== HRD3 – ERAD-associated E3 ubiquitin-protein ligase component HRD3, Saccharomyces cerevisiae ==

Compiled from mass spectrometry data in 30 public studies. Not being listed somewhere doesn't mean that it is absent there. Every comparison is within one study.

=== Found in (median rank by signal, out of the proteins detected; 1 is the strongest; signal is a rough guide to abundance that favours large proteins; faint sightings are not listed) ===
* cultured cells — no. 2100 of 3700 (25 studies, middle half 1600 to 2400)

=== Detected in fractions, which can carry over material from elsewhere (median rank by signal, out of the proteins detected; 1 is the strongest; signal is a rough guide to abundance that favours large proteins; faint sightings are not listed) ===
* cultured cells, ER membranes, Rtn1 immunoisolation — no. 56 of 1600 (1 study)
* cultured cells, carbonate-washed membranes — no. 280 of 2900 (1 study)
* cultured cells, ER membranes, Elo3 immunoisolation — no. 300 of 2100 (1 study)
* cultured cells, vacuolar membrane — no. 530 of 2600 (1 study)
* cultured cells, crude membranes — no. 820 of 3500 (1 study)

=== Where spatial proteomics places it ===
* endoplasmic reticulum — yeast cells

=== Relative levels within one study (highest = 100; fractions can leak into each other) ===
* fractions of cultured cells: ER membranes, Rtn1 immunoisolation 100, carbonate-washed membranes 15, crude membranes 6, whole 2
* fractions of cultured cells: 6,000 g pellet 100, 3,000 g pellet 87, 1,000 g pellet 75, 12,000 g pellet 40, down to 24,000 g pellet 4

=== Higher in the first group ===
* wild-type Saccharomyces cerevisiae cells grown in SCD medium; tunicamycin (4 h) vs untreated: 3-fold (n=4)
* wild-type Saccharomyces cerevisiae cells grown in SCD medium; tunicamycin (4 h) vs untreated, in rpn4 deletion cells: 1.9-fold (n=4)
* whole-cell homogenate of Saccharomyces cerevisiae (strain SSY122) cells grown in SCD medium; 2 ug/ml tunicamycin (3 h) vs untreated: 3.1-fold (n=3)
* whole cells of Saccharomyces cerevisiae strain BY4741; oleate vs glucose as carbon source: 1.8-fold (n=4)

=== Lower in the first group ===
* clarified lysate of Saccharomyces cerevisiae BY4742 cells from log-phase culture; desiccated and rehydrated soluble fraction vs total lysate: 4-fold (n=3)

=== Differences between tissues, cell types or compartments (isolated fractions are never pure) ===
* Saccharomyces cerevisiae cells expressing Elo3 bait grown in SCD complete medium; Elo3-isolated ER membranes vs whole cell lysate: 29-fold higher (n=3)
* Saccharomyces cerevisiae cells expressing Rtn1 bait grown in SCD complete medium; Rtn1-isolated ER membranes vs whole cell lysate: 25-fold higher (n=3)